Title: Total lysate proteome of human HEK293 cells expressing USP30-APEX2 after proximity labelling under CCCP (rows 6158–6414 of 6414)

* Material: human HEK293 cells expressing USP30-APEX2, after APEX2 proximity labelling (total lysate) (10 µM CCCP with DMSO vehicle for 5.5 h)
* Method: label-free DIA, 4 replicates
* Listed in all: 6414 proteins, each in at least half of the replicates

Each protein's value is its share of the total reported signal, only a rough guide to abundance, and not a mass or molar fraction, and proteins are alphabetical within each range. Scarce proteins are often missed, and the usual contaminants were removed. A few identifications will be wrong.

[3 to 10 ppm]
AP5S1; ASL; ATP7B; C12orf57; C15orf39; CFAP410; CLMN; CREBZF; DOP1A; EPHA3/EPHA5/EPHA4; FANCE; FBLN1; FMN2; FRAS1; GKAP1; H2AC6; INA.
ITFG1; KATNBL1; LRRC8E; MELK; MTG2; PANX1; PARP16; PGAM2; PHLDA3; PHLDB1; PKD2; PTOV1; RASSF8; REXO1; RNF10; SCML1; SDHAF3.
SIPA1L3; SLC35C2; SP3; TMEM131; ZNF644.

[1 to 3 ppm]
ABCD1; ADCY9; AGFG2; AKAP11; ALKBH1; AMACR; ANKH; ANKRD40; ANKRD44; ANTXR2; AP3B2; AP5B1; AP5Z1; APBA2; ASPM; ATF1; ATP13A3; AZI2; BBS4; BBS7; BCDIN3D; BNIP3; BRMS1; C1orf50; C2CD2; CALCOCO1; CALCOCO2; CCDC14; CCDC82; CD109.
CDK2AP1/CDK2AP2; CDK5RAP2; CEBPG; CEP120; CEP44; CGREF1; CHSY3; CNTNAP1; CPEB4; CPNE7; DAB2; DAPK1; DGAT1; DIPK1B; DLX1; DNAJB4; EPB41L1; ETV6; EYA2; FAM193A; FMNL3; FOXA1; GAP43; GMCL1; GON7; GPAM; GPRC5C; GPRIN1; GRAMD1B; GRID1.
GUCY1B1; GZF1; HDAC4; HOMER3; HOOK2; HOXA5; HOXC9; HSF2; INIP; ITGB3BP; ITGB5; JADE1; JCAD; KCTD17; KIF18B; KPTN; LCOR; LMBRD1; LMTK2; LPCAT4; MARF1; MED13L; METTL25; MFSD9; MINK1; MLLT10; MLLT3; MLX; MON1A; MRC2.
MTFR1; MTNAP1; MTUS1; MVB12B; NBR1; NCOA1; NDUFAF6; NEBL; NEO1; NEXN; OBI1; OCC1; PAX6; PCNX3; PHLDB2; PHLDB3; PIBF1; PICK1; PJA1; PLCB4; PLEKHG3; PLXNA2/PLXNA4; PMS2CL; POU3F3; PPP1R12B; PPP1R13B; PPP1R9A; PSRC1; PXDN; RAD54B.
RAP2A; RASA3; RBM23; RFX7; RGPD1/RGPD2; RGS18; RIPK2; RLIM; RNF149; RNF168; RRAS; S100PBP; SALL2; SDC1; SDHAF1; SESN3; SFMBT2; SIPA1L2; SIX5; SLC29A2; SLC7A11; SNX14; SNX33; SORBS1; SPAG1; SPG11; SPHK2; SPPL2B; SPRTN; SREBF2.
ST3GAL4; STAT6; SUMO3; SZT2; TADA1; TAF1A; TAF1C; TCEANC2; TENT2; TENT4A; TESC; TFE3; TIGD1; TMEM132E; TMEM186; TMEM59; TMEM94; TMUB2; TPGS1; TSC1; TSPAN7; TTC17; TTPAL; TVP23B; UBXN8; USP1; USP32; USP54; UST; UVSSA.
VAMP4; VPS37C; WDCP; WHR1; YBEY; YIPF2; ZBTB2; ZEB1; ZMYM1; ZNF131; ZNF337; ZNF362; ZNF724; ZNFX1.

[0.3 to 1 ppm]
CCDC28A; COQ10B; KAT2B; LIPE; MAGED4; MKRN4P/MKRN1; PARPBP; PEDS1; PLEKHG1; POC5; RIPK4; SDK2; SH3BP5L; SNAP25; SOX12; SPIN2A/SPIN2B; TCEAL3; THAP4.
THRA; TTF1; VCPKMT.

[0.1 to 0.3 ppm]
AREL1; PKIA.

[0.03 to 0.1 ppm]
TNRC6C.